== Drosophila melanogaster AT07420p (Dmel\CG14480) [Q7JWU9] ==

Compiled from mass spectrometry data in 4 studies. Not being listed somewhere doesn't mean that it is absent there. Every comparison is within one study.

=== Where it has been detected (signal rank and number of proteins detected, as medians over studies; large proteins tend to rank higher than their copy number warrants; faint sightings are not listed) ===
• prepupa [#1600 of 6900 (1 study)]
• S2R+ cells [#1700 of 4200 (1 study)]
• testis [#2300 of 5700 (1 study)]
• larva [#2300 of 5100 (2 studies, 1500 to 3000)]